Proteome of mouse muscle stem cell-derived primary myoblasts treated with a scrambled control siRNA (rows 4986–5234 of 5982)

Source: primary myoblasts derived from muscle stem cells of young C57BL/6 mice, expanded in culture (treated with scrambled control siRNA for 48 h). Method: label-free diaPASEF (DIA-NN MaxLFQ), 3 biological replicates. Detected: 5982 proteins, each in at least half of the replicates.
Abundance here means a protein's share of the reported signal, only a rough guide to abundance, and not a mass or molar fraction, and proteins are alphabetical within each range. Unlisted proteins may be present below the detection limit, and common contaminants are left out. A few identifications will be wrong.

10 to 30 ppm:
Gene	Accession	Name
2410002F23Rik	Q3TE80	RIKEN cDNA 2410002F23 gene
5031439G07Rik	Q3UE31	Uncharacterized protein KIAA0930 homolog
Actr5	Q80US4	Actin-related protein 5
Adam9	Q61072	Disintegrin and metalloproteinase domain-containing protein 9
Adat3	Q6PAT0	Probable inactive tRNA-specific adenosine deaminase-like protein 3
Add2	Q9QYB8	Beta-adducin
Afg2b	A0A7N9VSG0	ATPase family gene 2 protein homolog B
Aftph	Q80WT5	Aftiphilin
Agap1	Q8BXK8	Arf-GAP with GTPase, ANK repeat and PH domain-containing protein 1
Ago1	Q8CJG1	Protein argonaute-1
Ak5	Q920P5	Adenylate kinase isoenzyme 5
Akap1	O08715	A-kinase anchor protein 1, mitochondrial
Akap17a	A0AAA9WW07	A-kinase anchor protein 17A
Aldh3a1	P47739	Aldehyde dehydrogenase, dimeric NADP-preferring
Alg11	Q3TZM9	GDP-Man:Man(3)GlcNAc(2)-PP-Dol alpha-1,2-mannosyltransferase
Ambra1	A2AH22	Activating molecule in BECN1-regulated autophagy protein 1
Ankrd49	Q8VE42	Ankyrin repeat domain-containing protein 49
Ap1s2	Q9DB50	AP-1 complex subunit sigma-2
Ap4m1	Q9JKC7	AP-4 complex subunit mu-1
Arf2	Q8BSL7	ADP-ribosylation factor 2
Arhgap18	Q8K0Q5	Rho GTPase-activating protein 18
Arhgef18	Q6P9R4	Rho guanine nucleotide exchange factor 18
Armh3	Q6PD19	Armadillo-like helical domain-containing protein 3
Arrb2	Q91YI4	Beta-arrestin-2
Arvcf	P98203	Splicing regulator ARVCF
Atf6	F6VAN0	Cyclic AMP-dependent transcription factor ATF-6 alpha
Atp6ap2	Q9CYN9	Renin receptor
Atpaf1	Q811I0	ATP synthase mitochondrial F1 complex assembly factor 1
Atr	Q9JKK8	Serine/threonine-protein kinase ATR
Aurka	P97477	Aurora kinase A
B9d1	Q9R1S0	B9 domain-containing protein 1
Bcat1	P24288	Branched-chain-amino-acid aminotransferase, cytosolic
Bgn	P28653	Biglycan
Bin3	Q9JI08	Bridging integrator 3
Bmi1	P25916	Polycomb complex protein BMI-1
Brd1	G5E8P1	Bromodomain-containing protein 1
Brd7	O88665	Bromodomain-containing protein 7
Caap1	Q8VDY9	Caspase activity and apoptosis inhibitor 1
Cacul1	Q8R0X2	CDK2-associated and cullin domain-containing protein 1
Camsap2	Q8C1B1	Calmodulin-regulated spectrin-associated protein 2
Casp9	Q8C3Q9	Caspase-9
Ccdc102a	Q3TMW1	Coiled-coil domain-containing protein 102A
Ccdc50	Q810U5	Coiled-coil domain-containing protein 50
Ccs	Q9WU84	Copper chaperone for superoxide dismutase
Cdc37l1	Q9CZP7	Hsp90 co-chaperone Cdc37-like 1
Cdyl	Q9WTK2	Chromodomain Y-like protein
Chd1	P40201	Chromodomain-helicase-DNA-binding protein 1
Clk3	O35492	Dual specificity protein kinase CLK3
Clpb	Q60649	Mitochondrial disaggregase
Cmc2	Q8K199	COX assembly mitochondrial protein 2 homolog
Cog8	Q9JJA2	Conserved oligomeric Golgi complex subunit 8
Col9a1	Q05722	Collagen alpha-1(IX) chain
Cript	O70333	Cysteine-rich PDZ-binding protein
Ctsf	Q9R013	Cathepsin F
Cyp2u1	Q9CX98	Cytochrome P450 2U1
D17h6s53e	Q9Z1R4	Uncharacterized protein C6orf47 homolog
D8Ertd738e	Q8R1F0	Leydig cell tumor 10 kDa protein homolog
Dalrd3	Q6PJN8	DALR anticodon-binding domain-containing protein 3
Dck	P43346	Deoxycytidine kinase
Dda1	Q9D9Z5	DET1- and DDB1-associated protein 1
Ddr1	Q03146	Epithelial discoidin domain-containing receptor 1
Dguok	Q9QX60	Deoxyguanosine kinase, mitochondrial
Dhrs13	Q5SS80	Dehydrogenase/reductase SDR family member 13
Dhx35	A2ACQ1	RNA helicase
Dlg3	P70175	Disks large homolog 3
Dmwd	Q08274	Dystrophia myotonica WD repeat-containing protein
Dmxl1	Q6PNC0	DmX-like protein 1
Dxo	O70348	Decapping and exoribonuclease protein
Eef1akmt1	Q9CY45	EEF1A lysine methyltransferase 1
Egfr	Q01279	Epidermal growth factor receptor
Emb	P21995	Embigin
Eogt	Q8BYW9	EGF domain-specific O-linked N-acetylglucosamine transferase
Ep400	Q8CHI8	E1A-binding protein p400
Epc2	Q8C0I4	Enhancer of polycomb homolog 2
Ercc3	P49135	General transcription and DNA repair factor IIH helicase/translocase subunit XPB
Exoc5	Q3TPX4	Exocyst complex component 5
Fam118a	Q91YN1	Protein FAM118A
Fbxl15	Q91W61	F-box/LRR-repeat protein 15
Fbxo7	Q3U7U3	F-box only protein 7
Fnbp1	Q80TY0	Formin-binding protein 1
Fuca1	Q99LJ1	Tissue alpha-L-fucosidase
Fzd2	Q9JIP6	Frizzled-2
Galnt4	O08832	Polypeptide N-acetylgalactosaminyltransferase 4
Gcat	O88986	2-amino-3-ketobutyrate coenzyme A ligase, mitochondrial
Gk	Q64516	Glycerol kinase
Golm2	Q6P2L7	Protein GOLM2
Golph3l	Q8R088	Golgi phosphoprotein 3-like
Gon7	P0C8B4	EKC/KEOPS complex subunit GON7
Gorasp1	Q91X51	Golgi reassembly-stacking protein 1
Gprc5a	Q8BHL4	Retinoic acid-induced protein 3
Grk6	O70293	G protein-coupled receptor kinase 6
Gse1	Q3U3C9	Genetic suppressor element 1
Gsta2/Gsta1	P10648	Glutathione S-transferase A2
Hace1	Q3U0D9	E3 ubiquitin-protein ligase HACE1
Haus2	Q9CQS9	HAUS augmin-like complex subunit 2
Haus6	Q6NV99	HAUS augmin-like complex, subunit 6
Hdac4	Q6NZM9	Histone deacetylase 4
Heatr5a	Q5PRF0	HEAT repeat-containing protein 5A
Herc2	Q4U2R1	E3 ubiquitin-protein ligase HERC2
Id3	P41133	DNA-binding protein inhibitor ID-3
Jmy	Q9QXM1	Junction-mediating and -regulatory protein
Kansl2	Q8BQR4	KAT8 regulatory NSL complex subunit 2
Kifc3	O35231	Kinesin-like protein KIFC3
Kin	Q8K339	DNA/RNA-binding protein KIN17
Klhl31	G3X9D8	Kelch-like 31
Lcp1	Q61233	Plastin-2
Ldb1	P70662	LIM domain-binding protein 1
Lgals8	Q9JL15	Galectin-8
Lipa	Q9Z0M5	Lysosomal acid lipase/cholesteryl ester hydrolase
Lipt1	Q8VCM4	Lipoyl amidotransferase LIPT1, mitochondrial
Lmf1	Q3U3R4	Lipase maturation factor 1
Lpin2	Q99PI5	Phosphatidate phosphatase LPIN2
Lrba	Q9ESE1	Lipopolysaccharide-responsive and beige-like anchor protein
Lrch2	Q3UMG5	Leucine-rich repeat and calponin homology domain-containing protein 2
Lrsam1	Q80ZI6	E3 ubiquitin-protein ligase LRSAM1
LRWD1	Q8BUI3	Leucine-rich repeat and WD repeat-containing protein 1
Maea	Q4VC33	E3 ubiquitin-protein transferase MAEA
Magee1	Q6PCZ4	Melanoma-associated antigen E1
Man1b1	A2AJ15	Endoplasmic reticulum mannosyl-oligosaccharide 1,2-alpha-mannosidase
Map1a	Q9QYR6	Microtubule-associated protein 1A
Mcur1	Q9CXD6	Mitochondrial calcium uniporter regulator 1
Med20	Q9R0X0	Mediator of RNA polymerase II transcription subunit 20
Mettl2	Q8BMK1	tRNA N(3)-cytidine methyltransferase METTL2
Mex3a	G3UYU0	Mex3 RNA binding family member A
Mib1	Q80SY4	E3 ubiquitin-protein ligase MIB1
Mid1	O70583	E3 ubiquitin-protein ligase Midline-1
Mif4gd	Q3UBZ5	MIF4G domain-containing protein
Mindy1	Q76LS9	Ubiquitin carboxyl-terminal hydrolase MINDY-1
Mmaa	Q8C7H1	Methylmalonic aciduria type A homolog, mitochondrial
Mnd1	Q8K396	Meiotic nuclear division protein 1 homolog
Mpp7	Q8BVD5	MAGUK p55 subfamily member 7
Msi1	Q61474	RNA-binding protein Musashi homolog 1
Mterf2	Q8BKY8	Transcription termination factor 2, mitochondrial
Mtmr9	Q9Z2D0	Myotubularin-related protein 9
Mtnd4	P03911	NADH-ubiquinone oxidoreductase chain 4
Mybpc1	A0A571BEN1	Myosin binding protein C, slow-type
Nars2	Q8BGV0	Asparaginyl-tRNA synthetase
Nav1	Q8CH77	Neuron navigator 1
Ncapg2	Q6DFV1	Condensin-2 complex subunit G2
Nde1	Q9CZA6	Nuclear distribution protein nudE homolog 1
Ndor1	A2AI05	NADPH-dependent diflavin oxidoreductase 1
Ndufaf4	Q9D1H6	NADH dehydrogenase [ubiquinone] 1 alpha subcomplex assembly factor 4
Neu1	O35657	Sialidase-1
Nfatc3	P97305	Nuclear factor of activated T-cells, cytoplasmic 3
Nfkbib	Q60778	NF-kappa-B inhibitor beta
Nfx1	B1AY10	Transcriptional repressor NF-X1
Nfxl1	E9Q8I7	Nuclear transcription factor, X-box binding-like 1
Nmnat3	Q99JR6	Nicotinamide/nicotinic acid mononucleotide adenylyltransferase 3
Osbpl6	Q8BXR9	Oxysterol-binding protein-related protein 6
Palm	Q9Z0P4	Paralemmin-1
Parp4	E9PYK3	Protein mono-ADP-ribosyltransferase PARP4
Pars2	Q8CFI5	Probable proline--tRNA ligase, mitochondrial
Pcmtd2	Q8BHD8	Protein-L-isoaspartate O-methyltransferase domain-containing protein 2
Pde4dip	Q80YT7	Myomegalin
Phaf1	Q922R1	Phagosome assembly factor 1
Phrf1	A6H619	PHD and RING finger domain-containing protein 1
Phyh	O35386	Phytanoyl-CoA dioxygenase, peroxisomal
Pi4k2b	Q8CBQ5	Phosphatidylinositol 4-kinase type 2-beta
Pign	A0A087WQ32	GPI ethanolamine phosphate transferase 1
Pkia	P63248	cAMP-dependent protein kinase inhibitor alpha
Plcd3	Q8K2J0	1-phosphatidylinositol 4,5-bisphosphate phosphodiesterase delta-3
Plekhg2	Q6KAU7	Pleckstrin homology domain-containing family G member 2
Plscr1	Q9JJ00	Phospholipid scramblase 1
Pole2	O54956	DNA polymerase epsilon subunit 2
Ppcs	Q8VDG5	Phosphopantothenate--cysteine ligase
Ppp1r9b	Q6R891	Neurabin-2
Prex1	Q69ZK0	Phosphatidylinositol 3,4,5-trisphosphate-dependent Rac exchanger 1 protein
Pros1	Q08761	Vitamin K-dependent protein S
Ptcd2	Q8R3K3	Pentatricopeptide repeat-containing protein 2, mitochondrial
Pusl1	A2ADA5	tRNA pseudouridine synthase-like 1
Q8VE95	Q8VE95	UPF0598 protein C8orf82 homolog
Rbm33	Q9CXK9	RNA-binding protein 33
Rc3h1	Q4VGL6	Roquin-1
Retsat	Q64FW2	All-trans-retinol 13,14-reductase
Rnaseh2b	Q80ZV0	Ribonuclease H2 subunit B
Rnf113a2	Q14B01	Ring finger protein 113A2
Rnf123	Q5XPI3	E3 ubiquitin-protein ligase RNF123
Rrn3	B2RS91	RNA polymerase I-specific transcription initiation factor RRN3
Rrp36	A0A3B2WB30	rRNA biogenesis protein RRP36
Rsc1a1	Q9ER99	Regulatory solute carrier protein family 1 member 1
Rsf1	E9PWW9	Remodeling and spacing factor 1
Rufy3	Q9D394	Protein RUFY3
Scaf1	Q5U4C3	Splicing factor, arginine/serine-rich 19
Selenot	P62342	Thioredoxin reductase-like selenoprotein T
Sema4c	Q64151	Semaphorin-4C
Sh3bp4	Q921I6	SH3 domain-binding protein 4
Sh3d19	Q91X43	SH3 domain-containing protein 19
Sh3rf1	Q69ZI1	E3 ubiquitin-protein ligase SH3RF1
Sipa1l3	G3X9J0	Signal-induced proliferation-associated 1-like protein 3
Slc12a2	P55012	Solute carrier family 12 member 2
Slc20a2	Q80UP8	Sodium-dependent phosphate transporter 2
Slmap	Q3URD3	Sarcolemmal membrane-associated protein
Smad1	P70340	Mothers against decapentaplegic homolog 1
Smad5	P97454	Mothers against decapentaplegic homolog 5
Smarcd2	Q99JR8	SWI/SNF-related matrix-associated actin-dependent regulator of chromatin subfamily D member 2
Smc6	Q924W5	Structural maintenance of chromosomes protein 6
Smg5	Q6ZPY2	Nonsense-mediated mRNA decay factor SMG5
Smyd2	Q8R5A0	N-lysine methyltransferase SMYD2
Snta1	Q61234	Alpha-1-syntrophin
Sntb1	Q99L88	Beta-1-syntrophin
Snupn	Q80W37	Snurportin-1
Ssr3	Q9DCF9	Translocon-associated protein subunit gamma
Steep1	Q8VDP2	STING ER exit protein
Tacc2	Q9JJG0	Transforming acidic coiled-coil-containing protein 2
Tatdn1	Q6P8M1	Deoxyribonuclease TATDN1
Tdg	P56581	G/T mismatch-specific thymine DNA glycosylase
Tecpr1	Q80VP0	Tectonin beta-propeller repeat-containing protein 1
Tgfbi	P82198	Transforming growth factor-beta-induced protein ig-h3
Thtpa	Q8JZL3	Thiamine-triphosphatase
Timmdc1	Q8BUY5	Complex I assembly factor TIMMDC1, mitochondrial
Timp3	P39876	Metalloproteinase inhibitor 3
Tmcc1	Q69ZZ6	Transmembrane and coiled-coil domains protein 1
Tmcc3	Q8R310	Transmembrane and coiled-coil domain protein 3
Tmem129	Q8K304	E3 ubiquitin-protein ligase TM129
Tmtc4	Q8BG19	Protein O-mannosyl-transferase TMTC4
Tns1	E9Q0S6	Tensin-1
Toe1	Q9D2E2	Target of EGR1 protein 1
Trappc10	Q3TLI0	Trafficking protein particle complex subunit 10
Trappc13	Q3TIR1	Trafficking protein particle complex subunit 13
Trappc2l	Q9JME7	Trafficking protein particle complex subunit 2-like protein
Trappc6b	Q9D289	Trafficking protein particle complex subunit 6B
Ttc3	O88196	E3 ubiquitin-protein ligase TTC3
Tti1	Q91V83	TELO2-interacting protein 1 homolog
Tti2	Q8BGV4	TELO2-interacting protein 2
Ttk	P35761	Dual specificity protein kinase TTK
Tulp4	Q9JIL5	Tubby-related protein 4
Tyw1	Q8BJM7	S-adenosyl-L-methionine-dependent tRNA 4-demethylwyosine synthase TYW1
Ulk3	Q3U3Q1	Serine/threonine-protein kinase ULK3
Upf3b	Q3ULL6	UPF3 regulator of nonsense transcripts homolog B (yeast)
Usp30	Q3UN04	Ubiquitin carboxyl-terminal hydrolase 30
Vipas39	Q8BGQ1	Spermatogenesis-defective protein 39 homolog
Vps39	Q8R5L3	Vam6/Vps39-like protein
Wdhd1	P59328	WD repeat and HMG-box DNA-binding protein 1
Wdr59	Q8C0M0	GATOR2 complex protein WDR59
Wwc2	Q6NXJ0	Protein WWC2
Ythdc2	B2RR83	3'-5' RNA helicase YTHDC2
Zbtb7b	Q64321	Zinc finger and BTB domain-containing protein 7B
Zfp358	E9Q8M1	Zinc finger protein 358
Zfp362	E9Q1A5	Zinc finger protein 384
Zfp869	Q9DC47	Zinc finger protein 869
Zfp871	Q80XN4	Zinc finger protein 871
Zfyve16	Q80U44	Zinc finger FYVE domain-containing protein 16
Zfyve21	Q8VCM3	Zinc finger FYVE domain-containing protein 21
Zkscan3	Q91VW9	Zinc finger protein with KRAB and SCAN domains 3
Zmym2	Q9CU65	Zinc finger MYM-type protein 2
Zmym4	A2A791	Zinc finger MYM-type protein 4
Znf280c	Q6P3Y5	Zinc finger protein 280C
Znf655	Q9CZP3	Zinc finger protein 655
Zzef1	Q5SSH7	Zinc finger ZZ-type and EF-hand domain-containing protein 1